# High mobility group nucleosome-binding domain-containing protein 4 (HMGN4), Bos taurus

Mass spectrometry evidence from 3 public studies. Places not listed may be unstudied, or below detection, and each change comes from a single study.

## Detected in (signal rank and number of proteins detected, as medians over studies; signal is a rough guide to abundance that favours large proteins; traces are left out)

* myoblasts	#890 of 4800 (1 study)
* anterior pituitary	#1700 of 3800 (1 study)
* MDBK cells (Bos taurus with Caprine alphaherpesvirus 1)	#2000 of 3100 (1 study)
* MDBK cells	#2100 of 3100 (1 study)

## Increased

* conventional differentiation medium vs undifferentiated myoblasts in myoblast medium [primary bovine myoblast lines derived from skeletal muscle and expanded in culture]: 3.3x (n=2)